== PF3D7_1451900 Ribosome biogenesis protein TSR1, putative in Plasmodium falciparum [Q8IKV7] ==

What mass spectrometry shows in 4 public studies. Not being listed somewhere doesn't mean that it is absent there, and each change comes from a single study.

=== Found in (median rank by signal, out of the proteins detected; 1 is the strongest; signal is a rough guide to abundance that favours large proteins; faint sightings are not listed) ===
  cultured cells; rank 1100 of 3800 (2 studies, 1100 to 1200)
  asexual blood stage (Plasmodium falciparum with Homo sapiens); rank 1600 of 5900 (1 study)
  stage V gametocytes; rank 1300 of 2300 (1 study)
  gametocytes; rank 2300 of 4300 (1 study)